# LRP1 (LDL receptor related protein 1) in Bos taurus [E1BGJ0]

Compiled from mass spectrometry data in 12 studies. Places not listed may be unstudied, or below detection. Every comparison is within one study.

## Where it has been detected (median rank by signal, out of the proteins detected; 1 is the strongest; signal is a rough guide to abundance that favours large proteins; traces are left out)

- arcuate nucleus; no. 120 of 4300 (1 study)
- rumen epithelium; no. 150 of 3000 (1 study)
- testis; no. 250 of 4400 (1 study)
- corpus luteum; no. 180 of 1700 (1 study)
- myoblasts; no. 500 of 4800 (1 study)
- granulosa cells; no. 550 of 4100 (1 study)
- endometrial epithelial cells; no. 350 of 1700 (1 study)
- anterior pituitary; no. 560 of 3800 (1 study)
- kidney; no. 780 of 5200 (1 study)
- MDBK cells; no. 1100 of 3100 (1 study)
- MDBK cells (Bos taurus with Caprine alphaherpesvirus 1); no. 1400 of 3100 (1 study)

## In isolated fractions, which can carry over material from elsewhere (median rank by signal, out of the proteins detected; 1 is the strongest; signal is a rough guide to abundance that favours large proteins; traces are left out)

- ovarian cortex, decellularized extracellular matrix; no. 430 of 1900 (1 study)
- oviduct, decellularized extracellular matrix; no. 580 of 2500 (1 study)
- ovarian medulla, decellularized extracellular matrix; no. 660 of 2200 (1 study)
- rod outer segments, membranes; no. 880 of 2900 (1 study)

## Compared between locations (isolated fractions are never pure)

- Bos taurus decellularized extracellular matrix; ovarian cortex vs ovarian medulla: 1.7-fold higher (n=10)